## ACS – Acetyl-coenzyme A synthetase, chloroplastic/glyoxysomal in Arabidopsis thaliana [B9DGD6]

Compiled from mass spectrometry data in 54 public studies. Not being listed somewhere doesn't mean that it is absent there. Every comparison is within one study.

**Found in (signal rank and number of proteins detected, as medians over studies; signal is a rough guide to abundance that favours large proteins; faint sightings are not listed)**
cell suspension culture	#840 of 4800 (1 study)
root	#940 of 5700 (6 studies, 520 to 4500)
leaf epidermis	#800 of 3700 (1 study)
leaf epidermis (Arabidopsis thaliana with Fusarium graminearum)	#810 of 3600 (1 study)
whole plant	#990 of 4600 (5 studies, 390 to 2600)
seed	#1300 of 7800 (1 study)
seedling	#1100 of 4300 (17 studies, middle half 1000 to 1400)
shoot	#1200 of 4400 (5 studies, 670 to 3600)
leaf	#900 of 2600 (11 studies, middle half 640 to 1200)
rosette	#1100 of 3800 (3 studies, 770 to 1300)
cultured cells	#1200 of 3500 (3 studies, 1000 to 1800)
seedling (Arabidopsis thaliana with Actinacidiphila bryophytorum)	#1100 of 2400 (1 study)
seedling (Arabidopsis thaliana with Actinacidiphila cocklensis)	#1100 of 2400 (1 study)
dry seed	#1300 of 2800 (1 study)
mature pollen	#1900 of 3700 (1 study)

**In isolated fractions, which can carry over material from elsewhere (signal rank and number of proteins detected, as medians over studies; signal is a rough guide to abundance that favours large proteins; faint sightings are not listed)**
hypocotyl, cytosol	#380 of 2900 (1 study)
leaf, chloroplasts	#290 of 1400 (1 study)
leaf, ammonium sulfate fraction	#330 of 1300 (1 study)
cotyledon, soluble fraction	#400 of 1800 (1 study)
cell suspension culture, soluble fraction	#1100 of 6000 (1 study)

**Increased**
rosette leaves of hydroponically grown Arabidopsis thaliana Col-0 plants | iron deficiency vs control | 1.5-fold (n=4)
leaves of 28-day-old Arabidopsis thaliana plants | pNHP1 line vs wild type | 1.9-fold (n=3)
leaves of 28-day-old Arabidopsis thaliana plants | pNHP2 line vs wild type | 1.9-fold (n=3)